FAM210B – DUF1279 domain-containing protein in Gallus gallus

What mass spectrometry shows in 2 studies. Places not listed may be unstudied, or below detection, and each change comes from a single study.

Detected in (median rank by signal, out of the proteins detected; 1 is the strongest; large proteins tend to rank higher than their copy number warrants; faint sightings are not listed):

  brain; rank 4100 of 6300 (1 study)

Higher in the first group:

  day 15 vs day 1 of chondrogenic culture — chondrogenic micromass cultures from chicken embryonic limb bud chondroprogenitor cells — 2.7-fold (n=3)
  day 6 vs day 1 of chondrogenic culture — chondrogenic micromass cultures from chicken embryonic limb bud chondroprogenitor cells — 4.2-fold (n=3)